# Snrpc U1 small nuclear ribonucleoprotein C, Rattus norvegicus

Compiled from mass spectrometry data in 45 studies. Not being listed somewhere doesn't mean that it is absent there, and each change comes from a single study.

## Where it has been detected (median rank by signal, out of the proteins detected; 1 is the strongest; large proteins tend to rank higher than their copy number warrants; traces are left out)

- thymus; rank 800 of 3800 (1 study)
- heart primordium; rank 1400 of 7200 (1 study)
- primitive heart tube; rank 1600 of 7100 (1 study)
- cerebral cortex; rank 1200 of 3900 (1 study)
- NR8383 cells; rank 1500 of 6000 (1 study)
- INS-1 cells; rank 1400 of 4600 (1 study)
- bone marrow mesenchymal stromal cells; rank 1700 of 7300 (1 study)
- INS-1 832/13 cells; rank 1200 of 3200 (1 study)
- astrocytes; rank 1500 of 3700 (1 study)
- cardiomyocytes; rank 1700 of 4000 (1 study)
- kidney; rank 2400 of 7300 (3 studies, 1800 to 2800)
- spinal cord; rank 2100 of 5500 (2 studies, 1600 to 2700)
- liver; rank 1800 of 3500 (8 studies, middle half 1600 to 2000)
- testis; rank 1900 of 4200 (2 studies, 1200 to 2700)
- cultured neuronal cells; rank 2400 of 6300 (1 study)
- PC12 cells; rank 1900 of 3700 (2 studies)
- cortical neurons; rank 2200 of 4700 (1 study)
- lung; rank 3000 of 7600 (2 studies, 2600 to 3400)
- heart left ventricle; rank 2000 of 3100 (2 studies, 2000 to 2100)
- lateral septum; rank 2300 of 3800 (1 study)
- glomerulus; rank 2900 of 6200 (1 study)
- frontal cortex; rank 2800 of 5800 (2 studies, 2600 to 3000)
- kidney tubules; rank 2900 of 5900 (1 study)
- submandibular gland; rank 2500 of 4700 (1 study)
- atrial cardiomyocytes; rank 2500 of 4400 (1 study)
- skeletal muscle; rank 2200 of 3400 (1 study)
- heart; rank 2800 of 5500 (4 studies, 2200 to 4500)
- INS-1E cells; rank 4100 of 10000 (1 study)
- hippocampus; rank 4000 of 8000 (3 studies, 1500 to 5100)
- medial amygdala; rank 3200 of 4500 (1 study)
- neurointermediate lobe of pituitary; rank 4500 of 7400 (2 studies, 4400 to 4600)

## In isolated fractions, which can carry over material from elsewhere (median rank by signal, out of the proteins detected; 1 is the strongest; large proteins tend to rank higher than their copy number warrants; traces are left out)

- liver, microsomes; rank 1100 of 5400 (1 study)

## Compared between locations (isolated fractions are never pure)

- skeletal muscle vs liver, both fresh frozen, in Rattus norvegicus: 2.4x higher (n=4)
- leg muscle vs kidney, in Rattus norvegicus: 2.7x higher (n=4)
- testis vs liver, both fresh frozen, in Rattus norvegicus: 2.2x higher (n=4)
- testis vs kidney, in Rattus norvegicus: 2.5x higher (n=4)